## At4g29400, Oxidoreductase/transition metal ion-binding protein (DUF3531) in Arabidopsis thaliana [AT4G29400]

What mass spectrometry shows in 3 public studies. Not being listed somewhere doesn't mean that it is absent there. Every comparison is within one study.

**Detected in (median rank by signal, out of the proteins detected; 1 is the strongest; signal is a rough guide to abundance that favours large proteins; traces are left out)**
  seedling | #3900 of 5800 (1 study)

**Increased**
  whole seedlings of Arabidopsis thaliana Col-0 grown 3 days in the dark | 24 h white light vs 0 h (etiolated) | 3.1x (n=3)
  whole seedlings of Arabidopsis thaliana Col-0 grown 3 days in the dark | 48 h white light vs 0 h (etiolated) | 3x (n=3)
  whole seedlings of Arabidopsis thaliana Col-0 grown 3 days in the dark | 72 h white light vs 0 h (etiolated) | 1.8x (n=3)

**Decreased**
  Arabidopsis thaliana Col-0 plants | nitrogen starvation vs control with nitrogen | quantified only in control (n=4)